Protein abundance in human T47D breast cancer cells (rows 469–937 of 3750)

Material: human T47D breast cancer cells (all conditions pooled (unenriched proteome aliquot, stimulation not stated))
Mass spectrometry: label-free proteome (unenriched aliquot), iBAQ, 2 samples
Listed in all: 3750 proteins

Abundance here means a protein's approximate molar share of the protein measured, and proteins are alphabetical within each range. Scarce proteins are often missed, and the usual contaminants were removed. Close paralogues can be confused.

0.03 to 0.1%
ACBD7 [Q8N6N7]
ACO2 [Q99798]
ACTR1A [P61163]
ADH5 [P11766]
ADK [P55263]
ADRM1 [Q16186]
AHSA1 [O95433]
AIMP1 [Q12904]
AK6 [Q9Y3D8]
AP1B1 [Q10567]
APEH [P13798]
API5 [Q9BZZ5]
APOD [P05090]
ARMT1 [Q9H993]
ARPC3 [O15145]
ATG3 [Q9NT62]
ATL3 [Q6DD88]
ATP1A1 [P05023]
ATP2A2 [P16615]
ATP5F1C [P36542]
ATP5MK [Q96IX5]
ATP6V1E1 [P36543]
ATP6V1G1 [O75348]
BLVRA [P53004]
CBX3 [Q13185]
CD9 [P21926]
CHORDC1 [Q9UHD1]
CMPK1 [P30085]
COPA [P53621]
COPB1 [P53618]
COPB2 [P35606]
COPE [O14579]
COPS2 [P61201]
CRIP1 [P50238]
CRIP2 [P52943]
DCXR [Q7Z4W1]
DDX39B [Q13838]
DIABLO [Q9NR28]
DLAT [P10515]
DNAJB11 [Q9UBS4]
DPP3 [Q9NY33]
EIF1/EIF1B [P41567]
EIF3I [Q13347]
ERO1A [Q96HE7]
ERP44 [Q9BS26]
FARSB [Q9NSD9]
FIS1 [Q9Y3D6]
G3BP1 [Q13283]
GANAB [Q14697]
GET3 [O43681]
GLOD4 [Q9HC38]
GMPS [P49915]
GOT2 [P00505]
GRPEL1 [Q9HAV7]
GSPT1 [P15170]
GSTK1 [Q9Y2Q3]
H4C1 [P62805]
HEXB [P07686]
HIBADH [P31937]
HINT1 [P49773]
HNRNPH1 [P31943]
HNRNPL [P14866]
HPRT1 [P00492]
HSD17B4 [P51659]
IDI1 [Q13907]
IVD [P26440]
KPNA2 [P52292]
LAMP1 [P11279]
LAMTOR5 [O43504]
LIN7C [Q9NUP9]
LMAN2 [Q12907]
LSM5 [Q9Y4Y9]
MCTS1 [Q9ULC4]
MIEN1 [Q9BRT3]
MPI [P34949]
MRPL33 [O75394]
MRPS25 [P82663]
MT-CO2 [P00403]
NDUFA5 [Q16718]
NIPSNAP1 [Q9BPW8]
NMT1 [P30419]
NUCB2 [P80303]
OAT [P04181]
OLA1 [Q9NTK5]
OSTF1 [Q92882]
PFDN2 [Q9UHV9]
PFKL [P17858]
PFN2 [P35080]
PHB1 [P35232]
PLIN3 [O60664]
PMM2 [O15305]
PPIC [P45877]
PPIL1 [Q9Y3C6]
PPME1 [Q9Y570]
PPP1CA [P62136]
PPP1R7 [Q15435]
PPT1 [P50897]
PRPF19 [Q9UMS4]
PRXL2A [Q9BRX8]
PSMB5 [P28074]
PSMB7 [Q99436]
PSMC2 [P35998]
PSMC5 [P62195]
PSMD8 [P48556]
PSME2 [Q9UL46]
PUF60 [Q9UHX1]
RAB10 [P61026]
RAB2A [P61019]
RARS1 [P54136]
RBM3 [P98179]
RPL14 [P50914]
RPL35A [P18077]
RPS27 [P42677]
RPS29 [P62273]
SEPTIN11 [Q9NVA2]
SH3BGRL3 [Q9H299]
SLC25A24 [Q6NUK1]
SNAP29 [O95721]
SNRPD2 [P62316]
SQOR [Q9Y6N5]
SRP54 [P61011]
SRSF1 [Q07955]
SSB [P05455]
SSBP1 [Q04837]
SYAP1 [Q96A49]
TCP1 [P17987]
TMED9 [Q9BVK6]
TMPO [P42167]
TOMM7 [Q9P0U1]
TOMM70 [O94826]
TPM1 [P09493]
TRAP1 [Q12931]
TXN2 [Q99757]
TXNDC5 [Q8NBS9]
TXNL1 [O43396]
UBE2C [O00762]
UBE2G1 [P62253]
UBE2L3 [P68036]
UMPS [P11172]
WDR1 [O75083]
YARS1 [P54577]

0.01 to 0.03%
ACAT2 [Q9BWD1]
ACOT1/ACOT2 [Q86TX2]
ACOT7 [O00154]
ACTL6A [O96019]
ACTR3 [P61158]
AK2 [P54819]
AK4 [P27144]
AKR7A2 [O43488]
ALDH3A2 [P51648]
ALDH4A1 [P30038]
ANXA2/ANXA2P2 [P07355]
ANXA5 [P08758]
ANXA6 [P08133]
AP2B1 [P63010]
AP2S1 [P53680]
APMAP [Q9HDC9]
APRT [P07741]
ARCN1 [P48444]
ARF4 [P18085]
ARFIP1 [P53367]
ARL1 [P40616]
ARPC2 [O15144]
ARPC4 [P59998]
ARPC5L [Q9BPX5]
AS3MT [Q9HBK9]
ATP5F1D [P30049]
ATP6V1C1 [P21283]
BCAP31 [P51572]
BPNT1 [O95861]
BROX [Q5VW32]
BZW1 [Q7L1Q6]
BZW2 [Q9Y6E2]
CAPG [P40121]
CAPN1 [P07384]
CAPZA2 [P47755]
CARHSP1 [Q9Y2V2]
CCDC6 [Q16204]
CD47 [Q08722]
CDH1 [P12830]
CHMP1A [Q9HD42]
CHMP5 [Q9NZZ3]
CIRBP [Q14011]
CISD2 [Q8N5K1]
CKAP4 [Q07065]
CLIC4 [Q9Y696]
CNN2 [Q99439]
COA3 [Q9Y2R0]
COASY [Q13057]
COMMD9 [Q9P000]
COMT [P21964]
COPS4 [Q9BT78]
COPS5 [Q92905]
COTL1 [Q14019]
COX5A [P20674]
CPSF6 [Q16630]
CRAT [P43155]
CSNK2A1/CSNK2A3 [P68400]
CTNND1 [O60716]
CTSA [P10619]
CYB5R1 [Q9UHQ9]
CYB5R3 [P00387]
CYRIB [Q9NUQ9]
CZIB [Q9NWV4]
DARS1 [P14868]
DCTN3 [O75935]
DCUN1D1 [Q96GG9]
DDB1 [Q16531]
DDX1 [Q92499]
DDX17 [Q92841]
DDX3X/DDX3Y [O00571]
DDX6 [P26196]
DHFR [P00374]
DLD [P09622]
DNAJA1 [P31689]
DNAJA2 [O60884]
DNAJB1 [P25685]
DNAJC3 [Q13217]
DPCD [Q9BVM2]
DPM1 [O60762]
DTYMK [P23919]
DYNC1H1 [Q14204]
DYNLT1 [P63172]
ECH1 [Q13011]
EEA1 [Q15075]
EFHD2 [Q96C19]
EFTUD2 [Q15029]
EIF2A [Q9BY44]
EIF2S1 [P05198]
EIF3A [Q14152]
EIF3B [P55884]
EIF3H [O15372]
EIF3M [Q7L2H7]
EIF4A2 [Q14240]
EIF4A3 [P38919]
EIF5 [P55010]
ELAVL1 [Q15717]
ELOB [Q15370]
ENOPH1 [Q9UHY7]
EPS15L1 [Q9UBC2]
ERGIC3 [Q9Y282]
ERLIN2 [O94905]
ESD [P10768]
ETF1 [P62495]
F11R [Q9Y624]
FAH [P16930]
FAM98B [Q52LJ0]
FARSA [Q9Y285]
FKBP2 [P26885]
FKBP5 [Q13451]
FLNA [P21333]
FUBP3 [Q96I24]
GART [P22102]
GATD3 [P0DPI2]
GCN1 [Q92616]
GCSH [P23434]
GFM1 [Q96RP9]
GLTP [Q9NZD2]
GMFB [P60983]
GNG10 [P50151]
GOSR1 [O95249]
GPD1L [Q8N335]
GRB2 [P62993]
GRHPR [Q9UBQ7]
GSTM2 [P28161]
GSTT2B/GSTT2 [P0CG30]
GTF2I [P78347]
H1-0 [P07305]
H1-3 [P16402]
H2BC13/H2BC14/H2BC15/… [Q99880]
HDAC2 [Q92769]
HDDC3 [Q8N4P3]
HEBP2 [Q9Y5Z4]
HK1 [P19367]
HMBS [P08397]
HMGCL [P35914]
HNRNPA3 [P51991]
HNRNPAB [Q99729]
HNRNPC [P07910]
HNRNPM [P52272]
HSD17B12 [Q53GQ0]
HSDL2 [Q6YN16]
HSPH1 [Q92598]
IARS1 [P41252]
IARS2 [Q9NSE4]
IDH1 [O75874]
ILF2 [Q12905]
ISG15 [P05161]
ISYNA1 [Q9NPH2]
ITPA [Q9BY32]
KHSRP [Q92945]
KTN1 [Q86UP2]
LACTB2 [Q53H82]
LAP3 [P28838]
LARS1 [Q9P2J5]
LETM1 [O95202]
LYPLAL1 [Q5VWZ2]
LZIC [Q8WZA0]
MANF [P55145]
MAP1LC3B/MAP1LC3B2/MAP1LC3A [Q9GZQ8]
MAP2K2 [P36507]
MAT2A [P31153]
MAT2B [Q9NZL9]
MBNL1 [Q9NR56]
MCCC1 [Q96RQ3]
MCCC2 [Q9HCC0]
MESD [Q14696]
MLEC [Q14165]
MPP7 [Q5T2T1]
MRPL14 [Q6P1L8]
MRPL23 [Q16540]
MRPL47 [Q9HD33]
MRPS7 [Q9Y2R9]
MRRF [Q96E11]
MTHFD2 [P13995]
MTPN [P58546]
MYOF [Q9NZM1]
NAA50 [Q9GZZ1]
NAMPT [P43490]
NAPA [P54920]
NARS1 [O43776]
NDUFA8 [P51970]
NDUFB10 [O96000]
NEDD8 [Q15843]
NIPSNAP3A [Q9UFN0]
NNT [Q13423]
NRAS [P01111]
NSF [P46459]
NSUN2 [Q08J23]
NUDCD2 [Q8WVJ2]
OPA1 [O60313]
PABPC4 [Q13310]
PAFAH1B2 [P68402]
PARP1 [P09874]
PCBD1 [P61457]
PCBP1 [Q15365]
PDCD4 [Q53EL6]
PDCD5 [O14737]
PDCD6 [O75340]
PDHB [P11177]
PFDN4 [Q9NQP4]
PGM1 [P36871]
PGRMC1 [O00264]
PHB2 [Q99623]
PHPT1 [Q9NRX4]
PICALM [Q13492]
PLS1 [Q14651]
PMVK [Q15126]
POLE3 [Q9NRF9]
POR [P16435]
PPIL3 [Q9H2H8]
PPM1G [O15355]
PRKACA/PRKACB [P17612]
PRKDC [P78527]
PRMT1 [Q99873]
PSAT1 [Q9Y617]
PSMB4 [P28070]
PSMC1 [P62191]
PSMC4 [P43686]
PSMC6 [P62333]
PSMD12 [O00232]
PSMD13 [Q9UNM6]
PSMD14 [O00487]
PSMD2 [Q13200]
PSMD4 [P55036]
PSMD6 [Q15008]
PSMD9 [O00233]
PSMG1 [O95456]
PSMG2 [Q969U7]
PTP4A2/PTP4A1 [Q12974]
PTRHD1 [Q6GMV3]
PYCR1 [P32322]
PYGB [P11216]
QARS1 [P47897]
RAB1A [P62820]
RAB21 [Q9UL25]
RAB6A [P20340]
RALA [P11233]
RALB [P11234]
RBM4/RBM4B [Q9BWF3]
RBM8A [Q9Y5S9]
RBX1 [P62877]
REXO2 [Q9Y3B8]
RFC4 [P35249]
RIDA [P52758]
RNPEP [Q9H4A4]
RPA3 [P35244]
RPL18 [Q07020]
RPL28 [P46779]
RPL30 [P62888]
RPN2 [P04844]
RPS10 [P46783]
RPS15 [P62841]
RPS20 [P60866]
RTRAF [Q9Y224]
RUVBL2 [Q9Y230]
S100A16 [Q96FQ6]
S100P [P25815]
SARS1 [P49591]
SBDS [Q9Y3A5]
SCFD1 [Q8WVM8]
SCRN1 [Q12765]
SDHA [P31040]
SDHB [P21912]
SEC13 [P55735]
SEC24C [P53992]
SELENBP1 [Q13228]
SEPHS1 [P49903]
SERPINB6 [P35237]
SF1 [Q15637]
SF3B5 [Q9BWJ5]
SF3B6 [Q9Y3B4]
SFXN1 [Q9H9B4]
SFXN2 [Q96NB2]
SH3BGRL [O75368]
SHMT1 [P34896]
SHMT2 [P34897]
SLC35A4 [L0R6Q1]
SNRPA [P09012]
SNRPA1 [P09661]
SNX1 [Q13596]
SNX12 [Q9UMY4]
SNX2 [O60749]
SNX5 [Q9Y5X3]
SOD2 [P04179]
SPCS3 [P61009]
SPINT1 [O43278]
SPTAN1 [Q13813]
SRM [P19623]
SRP72 [O76094]
SSNA1 [O43805]
SSR4 [P51571]
SSRP1 [Q08945]
STAM [Q92783]
STON2 [Q8WXE9]
STX5 [Q13190]
SUCLG1 [P53597]
SUGT1 [Q9Y2Z0]
SURF4 [O15260]
TBL1XR1 [Q9BZK7]
TCEA1 [P23193]
TIMM10 [P62072]
TIMM13 [Q9Y5L4]
TIMM44 [O43615]
TIMM8B [Q9Y5J9]
TIPRL [O75663]
TMEM256 [Q8N2U0]
TMEM263 [Q8WUH6]
TMEM70 [Q9BUB7]
TMOD3 [Q9NYL9]
TMT1A [Q9H8H3]
TMX1 [Q9H3N1]
TRIM25 [Q14258]
TUBB6 [Q9BUF5]
TWF1 [Q12792]
TXNRD1 [Q16881]
UCHL3 [P15374]
UFD1 [Q92890]
UGP2 [Q16851]
UQCRC1 [P31930]
VAMP8 [Q9BV40]
VAPA [Q9P0L0]
VCL [P18206]
VPS29 [Q9UBQ0]
VPS35 [Q96QK1]
WBP2 [Q969T9]
XPO1 [O14980]
YWHAH [Q04917]
ZMPSTE24 [O75844]